# Skb1 localization factor 1 (slf1) in Schizosaccharomyces pombe [Q9UT50]

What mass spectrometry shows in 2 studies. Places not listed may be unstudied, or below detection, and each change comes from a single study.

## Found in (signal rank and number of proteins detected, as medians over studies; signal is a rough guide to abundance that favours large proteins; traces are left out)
cultured cells	#1800 of 3600 (1 study)

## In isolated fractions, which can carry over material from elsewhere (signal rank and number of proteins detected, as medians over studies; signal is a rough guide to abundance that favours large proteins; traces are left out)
cultured cells, culture medium	#430 of 2800 (1 study)

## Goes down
phosphate starvation for 12 h vs phosphate-replete medium, in culture medium of Schizosaccharomyces pombe cells grown in defined synthetic medium for 12 h: 2× (n=3)